== TDA2 (Topoisomerase I damage affected protein 2) in Saccharomyces cerevisiae ==

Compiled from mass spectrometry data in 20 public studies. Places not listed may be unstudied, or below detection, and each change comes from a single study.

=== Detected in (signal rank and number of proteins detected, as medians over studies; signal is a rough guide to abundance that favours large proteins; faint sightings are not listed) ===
- cultured cells | rank 2500 of 3900 (18 studies, middle half 2200 to 2700)

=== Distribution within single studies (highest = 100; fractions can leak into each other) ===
- fractions of cultured cells: ER membranes, Rtn1 immunoisolation 100, whole 19, crude membranes 18, carbonate-washed membranes 6

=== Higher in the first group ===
- tunicamycin (4 h) vs untreated [wild-type Saccharomyces cerevisiae cells grown in SCD medium]: 1.7x (n=4)
- tunicamycin (4 h) vs untreated, in rpn4 deletion cells [wild-type Saccharomyces cerevisiae cells grown in SCD medium]: 1.7x (n=4)
- ups1Δ vs wild type [Saccharomyces cerevisiae cells grown in synthetic complete glucose medium]: 1.7x (n=4)
- desiccated and rehydrated soluble fraction vs total lysate [clarified lysate of Saccharomyces cerevisiae BY4742 cells from log-phase culture]: 1.9x (n=3)

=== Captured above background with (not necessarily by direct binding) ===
- HA-PUB1 mutant N pull-down vs background control pull-down [anti-HA pull-downs from Saccharomyces cerevisiae cell lysates]: 2x (n=5)